# Sus scrofa UPF0568 protein C14orf166 homolog (NP_001230423.1)

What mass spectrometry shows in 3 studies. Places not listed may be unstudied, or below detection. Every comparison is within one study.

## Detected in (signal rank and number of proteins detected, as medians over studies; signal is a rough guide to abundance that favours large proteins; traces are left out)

• muscle satellite cells  rank 710 of 2700 (1 study)
• skeletal muscle  rank 850 of 2100 (1 study)
• skeletal muscle (upper arm)  rank 1000 of 1600 (1 study)
• heart  rank 1200 of 1700 (1 study)
• skeletal muscle (thigh)  rank 1200 of 1700 (1 study)